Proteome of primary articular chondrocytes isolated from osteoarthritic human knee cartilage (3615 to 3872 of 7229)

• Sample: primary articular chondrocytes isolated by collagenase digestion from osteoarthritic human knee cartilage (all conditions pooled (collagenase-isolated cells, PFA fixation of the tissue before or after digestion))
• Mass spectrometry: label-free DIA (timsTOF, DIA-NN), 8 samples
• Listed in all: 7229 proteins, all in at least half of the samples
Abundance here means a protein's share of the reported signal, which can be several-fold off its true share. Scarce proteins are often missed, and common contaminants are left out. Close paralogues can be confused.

gene,description,abundance (ppm),seen_in
INPP4A,Inositol polyphosphate-4-phosphatase type I A,24,8/8
TRIP4,Activating signal cointegrator 1,24,8/8
OGFOD3,2-oxoglutarate and iron-dependent oxygenase domain-containing protein 3,24,8/8
C1QTNF3,Complement C1q tumor necrosis factor-related protein 3,24,8/8
MAPK9,Mitogen-activated protein kinase 9,24,8/8
ALDH1L2,Mitochondrial 10-formyltetrahydrofolate dehydrogenase,24,8/8
TCIRG1,V-type proton ATPase 116 kDa subunit a 3,24,8/8
CIAO2B,Cytosolic iron-sulfur assembly component 2B,24,8/8
PTPRG,Receptor-type tyrosine-protein phosphatase gamma,24,8/8
ERG,Transcriptional regulator ERG,24,8/8
BNIP2,BCL2/adenovirus E1B 19 kDa protein-interacting protein 2,24,8/8
MLF2,Myeloid leukemia factor 2,24,8/8
PANK2,"Pantothenate kinase 2, mitochondrial",24,8/8
CIAO1,Probable cytosolic iron-sulfur protein assembly protein CIAO1,24,8/8
SNRNP27,U4/U6.U5 small nuclear ribonucleoprotein 27 kDa protein,24,8/8
MRPL40,Large ribosomal subunit protein mL40,24,8/8
TMEM68,DGAT1/2-independent enzyme synthesizing storage lipids,24,8/8
PKN1,Serine/threonine-protein kinase N1,24,8/8
TRIM56,E3 ubiquitin-protein ligase TRIM56,24,8/8
CPSF1,Cleavage and polyadenylation specificity factor subunit 1,24,8/8
CRYZL1,Quinone oxidoreductase-like protein 1,24,8/8
RPS6KA1,Ribosomal protein S6 kinase alpha-1,24,8/8
SPIN1,Spindlin-1,24,8/8
ELP2,Elongator complex protein 2,24,8/8
RARS2,"Probable arginine--tRNA ligase, mitochondrial",24,8/8
NFS1,Cysteine desulfurase,24,8/8
FYTTD1,UAP56-interacting factor,24,8/8
GIT1,ARF GTPase-activating protein GIT1,24,8/8
NAT10,RNA cytidine acetyltransferase,24,8/8
EXOG,"Nuclease EXOG, mitochondrial",24,8/8
COPS7B,COP9 signalosome complex subunit 7b,24,8/8
EML1,Echinoderm microtubule-associated protein-like 1,24,8/8
VEZF1,Vascular endothelial zinc finger 1,24,8/8
MPHOSPH8,M-phase phosphoprotein 8,24,8/8
RABEP2,Rab GTPase-binding effector protein 2,24,8/8
SLC30A9,"Proton-coupled zinc antiporter SLC30A9, mitochondrial",24,8/8
TRIP12,E3 ubiquitin-protein ligase TRIP12,24,8/8
ASPSCR1,Tether containing UBX domain for GLUT4,24,8/8
CEMIP2,Cell surface hyaluronidase CEMIP2,24,8/8
TRAPPC13,Trafficking protein particle complex subunit 13,24,7/8
SURF1,Surfeit locus protein 1,24,8/8
GJA1,Gap junction alpha-1 protein,23,8/8
LMBRD1,Lysosomal cobalamin transport escort protein LMBD1,23,8/8
KPNA4,Importin subunit alpha-3,23,8/8
UBE2G2,Ubiquitin-conjugating enzyme E2 G2,23,8/8
SLC1A1,Excitatory amino acid transporter 3,23,8/8
IMP4,U3 small nucleolar ribonucleoprotein protein IMP4,23,8/8
SLC27A1,Long-chain fatty acid transport protein 1,23,8/8
JUN,Transcription factor Jun,23,8/8
ABCB7,"Iron-sulfur clusters transporter ABCB7, mitochondrial",23,8/8
TAOK1,Serine/threonine-protein kinase TAO1,23,8/8
PXN,Paxillin,23,8/8
OXR1,Oxidation resistance protein 1,23,8/8
INHBA,Inhibin beta A chain,23,8/8
LDAH,Lipid droplet-associated hydrolase,23,8/8
TBCD,Tubulin-specific chaperone D,23,8/8
TASP1,Threonine aspartase 1,23,8/8
SLC4A7,Sodium bicarbonate cotransporter 3,23,8/8
CLPB,Mitochondrial disaggregase,23,8/8
DECR2,"Peroxisomal 2,4-dienoyl-CoA reductase [(3E)-enoyl-CoA-producing]",23,8/8
PUS7,Pseudouridylate synthase 7 homolog,23,8/8
CIZ1,Cip1-interacting zinc finger protein,23,8/8
SLC7A2,Cationic amino acid transporter 2,23,8/8
CWC15,Spliceosome-associated protein CWC15 homolog,23,8/8
SERINC3,Serine incorporator 3,23,7/8
QRICH1,Transcriptional regulator QRICH1,23,8/8
XIAP,E3 ubiquitin-protein ligase XIAP,23,8/8
TARS2,"Threonine--tRNA ligase, mitochondrial",23,8/8
RRS1,Ribosome biogenesis regulatory protein homolog,23,8/8
METTL16,RNA N(6)-adenosine-methyltransferase METTL16,23,8/8
TCF25,Ribosome quality control complex subunit TCF25,23,8/8
MSH3,DNA mismatch repair protein Msh3,23,8/8
SYF2,Pre-mRNA-splicing factor SYF2,23,8/8
UNC45A,Protein unc-45 homolog A,23,8/8
STAG1,Cohesin subunit SA-1,23,8/8
RABEP1,Rab GTPase-binding effector protein 1,23,8/8
GRWD1,Glutamate-rich WD repeat-containing protein 1,23,8/8
RAC3,Ras-related C3 botulinum toxin substrate 3,23,8/8
DDX31,ATP-dependent DNA helicase DDX31,23,8/8
SMG9,Nonsense-mediated mRNA decay factor SMG9,23,8/8
LANCL2,LanC-like protein 2,23,8/8
HSDL2,Hydroxysteroid dehydrogenase-like protein 2,23,8/8
NKIRAS2,NF-kappa-B inhibitor-interacting Ras-like protein 2,23,8/8
FOS,Protein c-Fos,23,8/8
RAP1GAP2,Rap1 GTPase-activating protein 2,23,8/8
ZC3HC1,Zinc finger C3HC-type protein 1,23,8/8
RNF40,E3 ubiquitin-protein ligase BRE1B,23,8/8
CREB5,Cyclic AMP-responsive element-binding protein 5,23,8/8
HECA,Headcase protein homolog,23,8/8
ABCB6,ATP-binding cassette sub-family B member 6,23,8/8
CAV2,Caveolin-2,23,8/8
FBXO7,F-box only protein 7,23,8/8
TTC9C,Tetratricopeptide repeat protein 9C,23,8/8
ANK2,Ankyrin-2,23,8/8
ANO10,Anoctamin-10,23,8/8
GNA13,Guanine nucleotide-binding protein subunit alpha-13,23,8/8
CHSY1,Chondroitin sulfate synthase 1,23,8/8
MFN1,Mitofusin-1,23,8/8
SLAIN2,SLAIN motif-containing protein 2,23,8/8
ZMIZ1,Zinc finger MIZ domain-containing protein 1,23,8/8
ZHX2,Zinc fingers and homeoboxes protein 2,23,8/8
USP12,Ubiquitin carboxyl-terminal hydrolase 12,23,8/8
STARD13,StAR-related lipid transfer protein 13,23,8/8
MYO9A,Unconventional myosin-IXa,23,8/8
FBXO22,F-box only protein 22,23,8/8
IFT122,Intraflagellar transport protein 122 homolog,23,8/8
RTF1,RNA polymerase-associated protein RTF1 homolog,23,8/8
TTC28,Tetratricopeptide repeat protein 28,23,8/8
NEMF,Ribosome quality control complex subunit NEMF,23,8/8
BIRC2,Baculoviral IAP repeat-containing protein 2,23,8/8
NCEH1,Neutral cholesterol ester hydrolase 1,23,8/8
KMT2D,Histone-lysine N-methyltransferase 2D,23,8/8
PSD3,PH and SEC7 domain-containing protein 3,23,8/8
MOV10,Helicase MOV-10,23,8/8
AKAP11,A-kinase anchor protein 11,23,8/8
TMEM38B,Trimeric intracellular cation channel type B,23,8/8
PTCD3,Small ribosomal subunit protein mS39,23,8/8
ASH2L,Set1/Ash2 histone methyltransferase complex subunit ASH2,23,8/8
KIF1B,Kinesin-like protein KIF1B,23,8/8
STXBP5,Syntaxin-binding protein 5,23,8/8
IFT70A,Intraflagellar transport protein 70A,23,8/8
RBM15,RNA-binding protein 15,23,8/8
AAMP,Angio-associated migratory cell protein,23,8/8
COX20,"Cytochrome c oxidase assembly protein COX20, mitochondrial",23,8/8
METTL14,N(6)-adenosine-methyltransferase non-catalytic subunit METTL14,23,8/8
USP6NL,USP6 N-terminal-like protein,23,8/8
RPS4Y1,"Small ribosomal subunit protein eS4, Y isoform 1",23,4/8
GPSM2,G-protein-signaling modulator 2,23,8/8
SIRT3,"NAD-dependent protein deacetylase sirtuin-3, mitochondrial",23,8/8
MORC3,MORC family CW-type zinc finger protein 3,23,8/8
UXT,Protein UXT,23,8/8
ELMO2,Engulfment and cell motility protein 2,23,8/8
PPP1R12C,Protein phosphatase 1 regulatory subunit 12C,23,8/8
MBLAC1,Metallo-beta-lactamase domain-containing protein 1,23,8/8
MTMR6,"Phosphatidylinositol-3,5-bisphosphate 3-phosphatase MTMR6",23,8/8
ZC3H14,Zinc finger CCCH domain-containing protein 14,23,8/8
SGPL1,Sphingosine-1-phosphate lyase 1,23,8/8
TSPYL1,Testis-specific Y-encoded-like protein 1,23,8/8
TSSC4,U5 small nuclear ribonucleoprotein TSSC4,23,8/8
ANG,Angiogenin,23,8/8
UNC93B1,Protein unc-93 homolog B1,23,8/8
PXDC1,PX domain-containing protein 1,22,8/8
KIF2A,Kinesin-like protein KIF2A,22,8/8
PEX13,Peroxisomal membrane protein PEX13,22,7/8
H1-3,Histone H1.3,22,6/8
RBM6,RNA-binding protein 6,22,8/8
PGAM5,"Serine/threonine-protein phosphatase PGAM5, mitochondrial",22,8/8
TMEM168,Transmembrane protein 168,22,8/8
RABGEF1,Rab5 GDP/GTP exchange factor,22,8/8
NDUFA2,NADH dehydrogenase [ubiquinone] 1 alpha subcomplex subunit 2,22,8/8
LPGAT1,Acyl-CoA:lysophosphatidylglycerol acyltransferase 1,22,8/8
SIPA1,Signal-induced proliferation-associated protein 1,22,7/8
MRPS34,Small ribosomal subunit protein mS34,22,8/8
PLA2G15,Lysosomal phospholipase A and acyltransferase,22,8/8
VAV2,Guanine nucleotide exchange factor VAV2,22,8/8
SMARCA1,SWI/SNF-related matrix-associated actin-dependent regulator of chromatin subfamily A member 1,22,8/8
RPAP3,RNA polymerase II-associated protein 3,22,8/8
BCL2L13,Bcl-2-like protein 13,22,8/8
GGACT,Gamma-glutamylaminecyclotransferase,22,8/8
HYPK,Huntingtin-interacting protein K,22,8/8
RNASET2,Ribonuclease T2,22,8/8
RAB24,Ras-related protein Rab-24,22,8/8
OPHN1,Oligophrenin-1,22,8/8
TRMT10C,tRNA methyltransferase 10 homolog C,22,8/8
GTF2F2,General transcription factor IIF subunit 2,22,8/8
MMUT,"Methylmalonyl-CoA mutase, mitochondrial",22,8/8
CHSY3,Chondroitin sulfate synthase 3,22,8/8
CPD,Carboxypeptidase D,22,8/8
CDK5,Cyclin-dependent kinase 5,22,8/8
VPS33B,Vacuolar protein sorting-associated protein 33B,22,8/8
MFSD5,Molybdate-anion transporter,22,8/8
AAAS,Aladin,22,8/8
TOR1AIP2,Torsin-1A-interacting protein 2,22,8/8
TBC1D10B,TBC1 domain family member 10B,22,8/8
IRF2BP2,Interferon regulatory factor 2-binding protein 2,22,8/8
TCTN2,Tectonic-2,22,8/8
MYD88,Myeloid differentiation primary response protein MyD88,22,8/8
MFN2,Mitofusin-2,22,8/8
CROT,Peroxisomal carnitine O-octanoyltransferase,22,8/8
IFI16,Gamma-interferon-inducible protein 16,22,8/8
CREBBP,CREB-binding protein,22,8/8
HS3ST1,Heparan sulfate glucosamine 3-O-sulfotransferase 1,22,8/8
TTC8,Tetratricopeptide repeat protein 8,22,8/8
DIP2A,Disco-interacting protein 2 homolog A,22,8/8
FOXO3,Forkhead box protein O3,22,8/8
BSDC1,BSD domain-containing protein 1,22,8/8
SRPX,Sushi repeat-containing protein SRPX,22,8/8
EXOSC6,Exosome complex component MTR3,22,8/8
SLC12A7,Solute carrier family 12 member 7,22,8/8
PSPH,Phosphoserine phosphatase,22,8/8
WDR35,WD repeat-containing protein 35,22,8/8
NDFIP1,NEDD4 family-interacting protein 1,22,8/8
PEX14,Peroxisomal membrane protein PEX14,22,8/8
PRKAB1,5'-AMP-activated protein kinase subunit beta-1,22,8/8
USP10,Ubiquitin carboxyl-terminal hydrolase 10,22,8/8
PTPMT1,Phosphatidylglycerophosphatase and protein-tyrosine phosphatase 1,22,8/8
GAK,Cyclin-G-associated kinase,22,8/8
INPP5B,"Type II inositol 1,4,5-trisphosphate 5-phosphatase",22,8/8
PI4KA,Phosphatidylinositol 4-kinase alpha,22,8/8
NUP37,Nucleoporin Nup37,22,8/8
BBS9,Protein PTHB1,22,8/8
SCARA3,Scavenger receptor class A member 3,22,8/8
SLC26A2,Sulfate transporter,22,8/8
NFYC,Nuclear transcription factor Y subunit gamma,22,8/8
TXNRD2,"Thioredoxin reductase 2, mitochondrial",22,8/8
MKRN2,E3 ubiquitin-protein ligase makorin-2,22,8/8
HPS5,BLOC-2 complex member HPS5,22,8/8
EIF1AY,"Eukaryotic translation initiation factor 1A, Y-chromosomal",22,4/8
SGTB,Small glutamine-rich tetratricopeptide repeat-containing protein beta,22,8/8
PPP1R3D,Protein phosphatase 1 regulatory subunit 3D,22,8/8
SMN1,Survival motor neuron protein,22,8/8
TGOLN2,Trans-Golgi network integral membrane protein 2,22,8/8
CYFIP2,Cytoplasmic FMR1-interacting protein 2,22,8/8
CCDC43,Coiled-coil domain-containing protein 43,22,8/8
PTP4A2,Protein tyrosine phosphatase type IVA 2,22,8/8
EIF4E2,Eukaryotic translation initiation factor 4E type 2,22,8/8
PLEKHF1,Pleckstrin homology domain-containing family F member 1,22,8/8
TMEM106B,Transmembrane protein 106B,22,8/8
TRAPPC1,Trafficking protein particle complex subunit 1,22,8/8
LPXN,Leupaxin,22,8/8
BLTP3B,Bridge-like lipid transfer protein family member 3B,22,8/8
ZC3H18,Zinc finger CCCH domain-containing protein 18,22,8/8
NDUFB1,NADH dehydrogenase [ubiquinone] 1 beta subcomplex subunit 1,22,8/8
UBTD2,Ubiquitin domain-containing protein 2,22,8/8
ITFG1,T-cell immunomodulatory protein,21,8/8
ANKRD50,Ankyrin repeat domain-containing protein 50,21,8/8
ZNF622,Cytoplasmic 60S subunit biogenesis factor ZNF622,21,8/8
RCOR3,REST corepressor 3,21,8/8
ZCCHC8,Zinc finger CCHC domain-containing protein 8,21,8/8
ELMOD2,ELMO domain-containing protein 2,21,8/8
BCAP29,B-cell receptor-associated protein 29,21,8/8
DDB2,DNA damage-binding protein 2,21,8/8
PPP1R18,Phostensin,21,8/8
AKAP8L,A-kinase anchor protein 8-like,21,8/8
VKORC1L1,Vitamin K epoxide reductase complex subunit 1-like protein 1,21,8/8
CYGB,Cytoglobin,21,8/8
ACAD8,"Isobutyryl-CoA dehydrogenase, mitochondrial",21,8/8
LPIN3,Phosphatidate phosphatase LPIN3,21,8/8
NAP1L5,Nucleosome assembly protein 1-like 5,21,8/8
COLEC12,Collectin-12,21,8/8
WDR48,WD repeat-containing protein 48,21,8/8
RUFY2,RUN and FYVE domain-containing protein 2,21,8/8
C17orf75,Protein Njmu-R1,21,8/8
SELENOH,Selenoprotein H,21,8/8
PDK4,"[Pyruvate dehydrogenase (acetyl-transferring)] kinase isozyme 4, mitochondrial",21,6/8
NFATC2IP,NFATC2-interacting protein,21,8/8
YLPM1,YLP motif-containing protein 1,21,8/8
PECR,Peroxisomal trans-2-enoyl-CoA reductase,21,8/8
RAB23,Ras-related protein Rab-23,21,8/8
PUM3,Pumilio homolog 3,21,8/8
CTCF,Transcriptional repressor CTCF,21,8/8
SLC17A5,Sialin,21,8/8
TREX1,Three-prime repair exonuclease 1,21,8/8
AMPD3,AMP deaminase 3,21,8/8
SLC37A3,Sugar phosphate exchanger 3,21,8/8
SLC25A40,Mitochondrial glutathione transporter SLC25A40,21,8/8
PIK3CB,"Phosphatidylinositol 4,5-bisphosphate 3-kinase catalytic subunit beta isoform",21,8/8
RRP1,Ribosomal RNA processing protein 1 homolog A,21,8/8